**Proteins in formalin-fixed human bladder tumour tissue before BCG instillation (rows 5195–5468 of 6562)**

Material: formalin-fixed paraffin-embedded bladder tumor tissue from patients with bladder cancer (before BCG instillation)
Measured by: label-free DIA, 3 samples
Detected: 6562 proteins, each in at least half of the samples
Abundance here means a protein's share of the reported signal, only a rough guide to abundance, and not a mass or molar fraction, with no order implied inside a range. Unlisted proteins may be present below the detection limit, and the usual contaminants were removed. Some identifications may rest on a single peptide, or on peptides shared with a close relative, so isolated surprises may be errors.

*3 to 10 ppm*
AAGAB – Alpha- and gamma-adaptin-binding protein p34
ABCB8 – Mitochondrial potassium channel ATP-binding subunit
ADA – Adenosine deaminase
ADCK5 – Uncharacterized aarF domain-containing protein kinase 5
ADD2 – Beta-adducin
AHNAK2 – Protein AHNAK2
AKAP9 – A-kinase anchor protein 9
ALG6 – Dolichyl pyrophosphate Man9GlcNAc2 alpha-1,3-glucosyltransferase
ANKRD44 – Serine/threonine-protein phosphatase 6 regulatory ankyrin repeat subunit B
APAF1 – Apoptotic protease-activating factor 1
APOOL – MICOS complex subunit MIC27
ARG1 – Arginase-1
ARHGAP10 – Rho GTPase-activating protein 10
ARHGAP12 – Rho GTPase-activating protein 12
ARHGAP23 – Rho GTPase-activating protein 23
ARHGAP45 – Rho GTPase-activating protein 45
ARHGEF11 – Rho guanine nucleotide exchange factor 11
ARL6IP4 – ADP-ribosylation factor-like protein 6-interacting protein 4
ASAP2 – Arf-GAP with SH3 domain, ANK repeat and PH domain-containing protein 2
ASH2L – Set1/Ash2 histone methyltransferase complex subunit ASH2
ASMTL – Probable bifunctional dTTP/UTP pyrophosphatase/methyltransferase protein
ATL1 – Atlastin-1
ATM – Serine-protein kinase ATM
ATP9A – Probable phospholipid-transporting ATPase IIA
B3GALT6 – Beta-1,3-galactosyltransferase 6
B3GNT3 – N-acetyllactosaminide beta-1,3-N-acetylglucosaminyltransferase 3
BAG5 – BAG family molecular chaperone regulator 5
BCL2 – Apoptosis regulator Bcl-2
BEST1 – Bestrophin-1
BRAT1 – Integrator complex assembly factor BRAT1
BRD3 – Bromodomain-containing protein 3
BRI3 – Membrane protein BRI3
BSPRY – B box and SPRY domain-containing protein
C2CD5 – C2 domain-containing protein 5
C9orf78 – Splicing factor C9orf78
CALHM2 – Calcium homeostasis modulator protein 2
CARD6 – Caspase recruitment domain-containing protein 6
CASTOR2/CASTOR1 – Cytosolic arginine sensor for mTORC1 subunit 2
CBLC – E3 ubiquitin-protein ligase CBL-C
CCDC71L – Coiled-coil domain-containing protein 71L
CCND3 – G1/S-specific cyclin-D3
CD48 – CD48 antigen
CDC42BPA – Serine/threonine-protein kinase MRCK alpha
CDC42EP2 – Cdc42 effector protein 2
CDH5 – Cadherin-5
CDH6 – Cadherin-6
CDKAL1 – Threonylcarbamoyladenosine tRNA methylthiotransferase
CDKN2C – Cyclin-dependent kinase 4 inhibitor C
CEBPB – CCAAT/enhancer-binding protein beta
CEP44 – Centrosomal protein of 44 kDa
CERT1 – Ceramide transfer protein
CHMP7 – Charged multivesicular body protein 7
CIAO3 – Cytosolic iron-sulfur assembly component 3
CKS2 – Cyclin-dependent kinases regulatory subunit 2
CLCN3 – H(+)/Cl(-) exchange transporter 3
COL5A1 – Collagen alpha-1(V) chain
CRACR2A – EF-hand calcium-binding domain-containing protein 4B
CRISP3 – Cysteine-rich secretory protein 3
CRP – C-reactive protein
CSNK1G1 – Casein kinase I isoform gamma-1
CTHRC1 – Collagen triple helix repeat-containing protein 1
CTNNBIP1 – Beta-catenin-interacting protein 1
CUL4B – Cullin-4B
DDB2 – DNA damage-binding protein 2
DDX20 – Probable ATP-dependent RNA helicase DDX20
DDX60 – Probable ATP-dependent RNA helicase DDX60
DDX60L – Probable ATP-dependent RNA helicase DDX60-like
DEF6 – Differentially expressed in FDCP 6 homolog
DHX58 – ATP-dependent RNA helicase DHX58
DIP2A – Disco-interacting protein 2 homolog A
DIPK2A – Divergent protein kinase domain 2A
DIS3L2 – DIS3-like exonuclease 2
DLGAP4 – Disks large-associated protein 4
DNAJB12 – DnaJ homolog subfamily B member 12
DNAJC2 – DnaJ homolog subfamily C member 2
DOCK6 – Dedicator of cytokinesis protein 6
DOCK7 – Dedicator of cytokinesis protein 7
DOK3 – Docking protein 3
DPH5 – Diphthine methyl ester synthase
EARS2 – Nondiscriminating glutamyl-tRNA synthetase EARS2, mitochondrial
ELMOD2 – ELMO domain-containing protein 2
EPHX2 – Bifunctional epoxide hydrolase 2
ERAL1 – GTPase Era, mitochondrial
ERBB3 – Receptor tyrosine-protein kinase erbB-3
EXOC6 – Exocyst complex component 6
FAM111A – Serine protease FAM111A
FAM177A1 – Protein FAM177A1
FAM83C – Protein FAM83C
FKBP5 – Peptidyl-prolyl cis-trans isomerase FKBP5
FOCAD – Focadhesin
GATA3 – Trans-acting T-cell-specific transcription factor GATA-3
GGA2 – ADP-ribosylation factor-binding protein GGA2
GGPS1 – Geranylgeranyl pyrophosphate synthase
GIT2 – ARF GTPase-activating protein GIT2
GNE – Bifunctional UDP-N-acetylglucosamine 2-epimerase/N-acetylmannosamine kinase
GOLM2 – Protein GOLM2
GRHL3 – Grainyhead-like protein 3 homolog
GSTA4 – Glutathione S-transferase A4
HAUS5 – HAUS augmin-like complex subunit 5
HINT3 – Adenosine 5'-monophosphoramidase HINT3
HLA-E – HLA class I histocompatibility antigen, alpha chain E
HPF1 – Histone PARylation factor 1
HYI – Putative hydroxypyruvate isomerase
HYPK – Huntingtin-interacting protein K
IFIT2 – Interferon-induced protein with tetratricopeptide repeats 2
IGKV1-16 – Immunoglobulin kappa variable 1-16
IKBKB – Inhibitor of nuclear factor kappa-B kinase subunit beta
IKZF2 – Zinc finger protein Helios
INTS9 – Integrator complex subunit 9
ISG20L2 – Interferon-stimulated 20 kDa exonuclease-like 2
JTB – Protein JTB
KBTBD11 – Kelch repeat and BTB domain-containing protein 11
KDF1 – Keratinocyte differentiation factor 1
LETMD1 – LETM1 domain-containing protein 1
LILRB5 – Leukocyte immunoglobulin-like receptor subfamily B member 5
LIN7B – Protein lin-7 homolog B
LMBRD2 – G-protein coupled receptor-associated protein LMBRD2
LMF1 – Lipase maturation factor 1
LONP2 – Lon protease homolog 2, peroxisomal
LPXN – Leupaxin
LRRC41 – Leucine-rich repeat-containing protein 41
LRRC8E – Volume-regulated anion channel subunit LRRC8E
LSAMP – Limbic system-associated membrane protein
LTBP2 – Latent-transforming growth factor beta-binding protein 2
MAK16 – Protein MAK16 homolog
MALT1 – Mucosa-associated lymphoid tissue lymphoma translocation protein 1
MAN1B1 – Endoplasmic reticulum mannosyl-oligosaccharide 1,2-alpha-mannosidase
MAPRE2 – Microtubule-associated protein RP/EB family member 2
MARS2 – Methionine--tRNA ligase, mitochondrial
MAZ – Myc-associated zinc finger protein
MDC1 – Mediator of DNA damage checkpoint protein 1
MINPP1 – Multiple inositol polyphosphate phosphatase 1
MKRN2 – E3 ubiquitin-protein ligase makorin-2
MMGT1 – ER membrane protein complex subunit 5
MOCOS – Molybdenum cofactor sulfurase
MOCS1 – Molybdenum cofactor biosynthesis protein 1
MPHOSPH10 – U3 small nucleolar ribonucleoprotein protein MPP10
MRPS11 – Small ribosomal subunit protein uS11m
MRPS30 – Large ribosomal subunit protein mL65
MTMR6 – Phosphatidylinositol-3,5-bisphosphate 3-phosphatase MTMR6
MTUS2 – Microtubule-associated tumor suppressor candidate 2
MUC4 – Mucin-4
NAA30 – N-alpha-acetyltransferase 30
NABP1 – SOSS complex subunit B2
NCKAP1L – Nck-associated protein 1-like
NDE1 – Nuclear distribution protein nudE homolog 1
NDUFA1 – NADH dehydrogenase [ubiquinone] 1 alpha subcomplex subunit 1
NEDD4 – E3 ubiquitin-protein ligase NEDD4
NOC3L – Nucleolar complex protein 3 homolog
NOL11 – Nucleolar protein 11
NOL3 – Nucleolar protein 3
NOP14 – Nucleolar protein 14
NR2C2 – Nuclear receptor subfamily 2 group C member 2
NSUN5 – 28S rRNA (cytosine-C(5))-methyltransferase
ODR4 – Protein odr-4 homolog
OSTM1 – Osteopetrosis-associated transmembrane protein 1
OTUD4 – OTU domain-containing protein 4
P4HTM – Transmembrane prolyl 4-hydroxylase
PAPSS2 – Bifunctional 3'-phosphoadenosine 5'-phosphosulfate synthase 2
PAQR7 – Membrane progestin receptor alpha
PBRM1 – Protein polybromo-1
PDE4DIP – Myomegalin
PECR – Peroxisomal trans-2-enoyl-CoA reductase
PEX11G – Peroxisomal membrane protein 11C
PFKFB2 – 6-phosphofructo-2-kinase/fructose-2,6-bisphosphatase 2
PHKA1 – Phosphorylase b kinase regulatory subunit alpha, skeletal muscle isoform
PHLDA3 – Pleckstrin homology-like domain family A member 3
PHLDB3 – Pleckstrin homology-like domain family B member 3
PHYKPL – 5-phosphohydroxy-L-lysine phospho-lyase
PI4K2B – Phosphatidylinositol 4-kinase type 2-beta
PIP5K1C – Phosphatidylinositol 4-phosphate 5-kinase type-1 gamma
PKP1 – Plakophilin-1
PLAT – Tissue-type plasminogen activator
PLCB2 – 1-phosphatidylinositol 4,5-bisphosphate phosphodiesterase beta-2
PLEKHA1 – Pleckstrin homology domain-containing family A member 1
PLEKHA7 – Pleckstrin homology domain-containing family A member 7
PLEKHF2 – Pleckstrin homology domain-containing family F member 2
PLK1 – Serine/threonine-protein kinase PLK1
PLXDC2 – Plexin domain-containing protein 2
PNPLA2 – Patatin-like phospholipase domain-containing protein 2
POFUT2 – GDP-fucose protein O-fucosyltransferase 2
POLR1G – DNA-directed RNA polymerase I subunit RPA34
POLR3D – DNA-directed RNA polymerase III subunit RPC4
POP1 – Ribonucleases P/MRP protein subunit POP1
PPHLN1 – Periphilin-1
PPP1R12C – Protein phosphatase 1 regulatory subunit 12C
PPP1R14B – Protein phosphatase 1 regulatory subunit 14B
PPP1R21 – Protein phosphatase 1 regulatory subunit 21
PPP2R1B – Serine/threonine-protein phosphatase 2A 65 kDa regulatory subunit A beta isoform
PPP2R5E – Serine/threonine-protein phosphatase 2A 56 kDa regulatory subunit epsilon isoform
PRF1 – Perforin-1
QPRT – Nicotinate-nucleotide pyrophosphorylase [carboxylating]
QSOX2 – Sulfhydryl oxidase 2
RAD9A – Cell cycle checkpoint control protein RAD9A
RAPH1 – Ras-associated and pleckstrin homology domains-containing protein 1
RARRES2 – Retinoic acid receptor responder protein 2
RASAL3 – RAS protein activator like-3
RBP5 – Retinol-binding protein 5
RBP7 – Retinoid-binding protein 7
RBSN – Rabenosyn-5
RIOX1 – Ribosomal oxygenase 1
RIOX2 – Ribosomal oxygenase 2
RNASEL – 2-5A-dependent ribonuclease
RNF123 – E3 ubiquitin-protein ligase RNF123
RNF14 – E3 ubiquitin-protein ligase RNF14
RPUSD2 – Pseudouridylate synthase RPUSD2
RRP15 – RRP15-like protein
RUSC1 – AP-4 complex accessory subunit RUSC1
SAT2 – Thialysine N-epsilon-acetyltransferase
SATB1 – DNA-binding protein SATB1
SBF1 – Myotubularin-related protein 5
SCARA5 – Scavenger receptor class A member 5
SCYL3 – Protein-associating with the carboxyl-terminal domain of ezrin
SDC2 – Syndecan-2
SELENOO – Protein adenylyltransferase SelO, mitochondrial
SFSWAP – Splicing factor, suppressor of white-apricot homolog
SGCE – Epsilon-sarcoglycan
SLC11A2 – Natural resistance-associated macrophage protein 2
SLC35F6 – Solute carrier family 35 member F6
SLC44A3 – Choline transporter-like protein 3
SMARCA1 – SWI/SNF-related matrix-associated actin-dependent regulator of chromatin subfamily A member 1
SNCA – Alpha-synuclein
SNX8 – Sorting nexin-8
SPICE1 – Spindle and centriole-associated protein 1
SPINK1 – Serine protease inhibitor Kazal-type 1
SPON1 – Spondin-1
SPPL2B – Signal peptide peptidase-like 2B
SPRYD7 – SPRY domain-containing protein 7
SPTBN2 – Spectrin beta chain, non-erythrocytic 2
SPTSSB – Serine palmitoyltransferase small subunit B
SRXN1 – Sulfiredoxin-1
SUZ12 – Polycomb protein SUZ12
SVIP – Small VCP/p97-interacting protein
SYF2 – Pre-mRNA-splicing factor SYF2
SYTL2 – Synaptotagmin-like protein 2
TBC1D10C – Carabin
TCP11L1 – T-complex protein 11-like protein 1
TDP1 – Tyrosyl-DNA phosphodiesterase 1
THNSL1 – Threonine synthase-like 1
TMEM209 – Transmembrane protein 209
TMEM245 – Transmembrane protein 245
TNFRSF10B – Tumor necrosis factor receptor superfamily member 10B
TOR3A – Torsin-3A
TRABD – TraB domain-containing protein
TRAPPC9 – Trafficking protein particle complex subunit 9
TRIM3 – Tripartite motif-containing protein 3
TRIT1 – tRNA dimethylallyltransferase
TRMT1L – tRNA (guanine(27)-N(2))-dimethyltransferase
TRMT5 – tRNA (guanine(37)-N(1))-methyltransferase
TSPYL1 – Testis-specific Y-encoded-like protein 1
TTC9 – Tetratricopeptide repeat protein 9A
UAP1L1 – UDP-N-acetylhexosamine pyrophosphorylase-like protein 1
UBL7 – Ubiquitin-like protein 7
UBR1 – E3 ubiquitin-protein ligase UBR1
UBXN2A – UBX domain-containing protein 2A
UNC119 – Protein unc-119 homolog A
UPK1B – Uroplakin-1b
UPK3A – Uroplakin-3a
USF1 – Upstream stimulatory factor 1
USP46 – Ubiquitin carboxyl-terminal hydrolase 46
VIPAS39 – Spermatogenesis-defective protein 39 homolog
WDR75 – WD repeat-containing protein 75
WWC3 – Protein WWC3
XIAP – E3 ubiquitin-protein ligase XIAP
YRDC – Threonylcarbamoyl-AMP synthase
YY1 – Transcriptional repressor protein YY1
ZC3H18 – Zinc finger CCCH domain-containing protein 18
ZC3HAV1L – Zinc finger CCCH-type antiviral protein 1-like
ZCCHC10 – Zinc finger CCHC domain-containing protein 10
ZFP91 – E3 ubiquitin-protein ligase ZFP91
ZFYVE16 – Zinc finger FYVE domain-containing protein 16
ZMYM3 – Zinc finger MYM-type protein 3
ZNF503/ZNF703 – Zinc finger protein 503
ZNF888 – Zinc finger protein 888